**Npl – N-acetylneuraminate lyase, Rattus norvegicus [Q66H59]**

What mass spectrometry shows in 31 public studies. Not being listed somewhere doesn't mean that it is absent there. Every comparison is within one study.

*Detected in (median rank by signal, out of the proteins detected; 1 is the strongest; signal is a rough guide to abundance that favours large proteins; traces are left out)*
NR8383 cells — rank 1300 of 6000 (1 study)
kidney tubules — rank 1300 of 5900 (1 study)
spleen — rank 990 of 2600 (1 study)
glomerulus — rank 1600 of 6200 (1 study)
cerebrospinal fluid — rank 650 of 990 (1 study)
kidney — rank 1300 of 4000 (6 studies, 1100 to 3000)
RCS cells — rank 1300 of 3400 (1 study)
lung — rank 1900 of 6400 (2 studies, 1500 to 2300)
ovary — rank 1300 of 2400 (1 study)
testis — rank 1600 of 2900 (1 study)
spermatocytes — rank 2200 of 4300 (1 study)
frontal cortex — rank 2700 of 6700 (1 study)
cardiac fibroblasts — rank 1800 of 2800 (1 study)
spermatids — rank 2300 of 4200 (1 study)
spinal cord — rank 2900 of 6600 (3 studies, 2700 to 3000)
nucleus accumbens — rank 3000 of 5900 (2 studies, 2700 to 3200)
hippocampus — rank 3700 of 8500 (2 studies, 3400 to 4100)
lateral septum — rank 2600 of 3800 (1 study)
bone marrow mesenchymal stromal cells — rank 3600 of 7300 (1 study)
cerebral cortex — rank 2600 of 3900 (1 study)
neurointermediate lobe of pituitary — rank 3700 of 7400 (2 studies, 2700 to 4800)
Sertoli cells — rank 2900 of 4400 (1 study)
liver — rank 3200 of 5300 (2 studies, 2100 to 4300)

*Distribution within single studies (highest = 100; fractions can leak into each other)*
kidney 100, spleen 87, lung 43, testis 39, down to liver 12

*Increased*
angiotumoroid (tumor cells plus microvascular fragments) vs microvascular fragment spheroid, in angiotumoroids of primary rat breast tumor cells co-cultured with adipose-derived microvascular fragments in low-attachment culture vs spheroids of rat adipose-derived microvascular fragments grown in low-attachment culture: 1.7× (n=4)
hypoxia-ischemia with placebo vs sham surgery, in right brain hemisphere of postnatal day 7 Wistar rat pups: 2.3× (n=12)
MCAO with 7 days reperfusion vs sham, in right cerebral cortex of adult rats: 2.6× (n=4)
MCAO with 14 days reperfusion vs sham, in right cerebral cortex of adult rats: 2.2× (n=4)
NHE6 knockout vs wild type, in hippocampus of young (1.5-month-old) male rats: 1.3× (n=7)
NHE6 knockout vs wild type, in hippocampus of 8.5-month-old male rats: 1.6× (n=7)

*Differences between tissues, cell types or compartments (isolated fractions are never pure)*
cardiac fibroblasts vs cardiomyocytes, in Rattus norvegicus: 1.9× higher (n=3)
defect callus with scaffold vs contralateral bone, diabetic rats, 21 days, in femoral bone tissue of rats: 1.3× lower (n=4)
kidney vs lung, in Rattus norvegicus: 2.6× higher (n=8, technical repeats)
kidney vs liver, in Rattus norvegicus: quantified only in kidney (n=3)